== Vitis vinifera VIT_17s0000g02750 (Uncharacterized protein) [A5BV59] ==

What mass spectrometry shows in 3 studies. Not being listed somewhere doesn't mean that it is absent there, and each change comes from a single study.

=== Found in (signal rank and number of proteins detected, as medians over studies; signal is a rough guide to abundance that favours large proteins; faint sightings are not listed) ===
* berry mesocarp [#110 of 1400 (1 study)]
* berry skin [#110 of 1000 (1 study)]
* berry skin (Vitis vinifera with Vitis berlandieri with Vitis riparia) [#120 of 1000 (1 study)]
* young leaf (Vitis vinifera with Grapevine red blotch virus) [#240 of 2400 (1 study)]
* leaf petiole (Vitis vinifera with Grapevine red blotch virus) [#310 of 4000 (1 study)]
* young leaf [#270 of 2400 (1 study)]
* leaf petiole [#390 of 3900 (1 study)]
* berry skin (Vitis vinifera with Vitis labrusca) [#180 of 820 (1 study)]
* leaf (Vitis vinifera with Grapevine red blotch virus) [#400 of 3000 (1 study)]
* leaf [#400 of 2900 (1 study)]

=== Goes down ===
* post-veraison vs pre-veraison — berry mesocarp of Niagara Rosada grapevine — 1.5× (n=3)